## LOC107943924, 14-3-3-like protein in Gossypium hirsutum [A0A1U8N2A9]

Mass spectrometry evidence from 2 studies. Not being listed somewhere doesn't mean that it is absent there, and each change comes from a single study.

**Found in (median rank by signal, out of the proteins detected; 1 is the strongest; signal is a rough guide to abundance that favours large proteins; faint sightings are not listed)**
- mature pollen — no. 260 of 4400 (1 study)
- pollen, tetrad stage — no. 380 of 4400 (1 study)
- pollen — no. 180 of 810 (1 study)
- leaf — no. 600 of 3000 (1 study)
- pollen, uninucleate microspore stage — no. 760 of 4400 (1 study)
- pollen, binucleate microspore stage — no. 1300 of 4500 (1 study)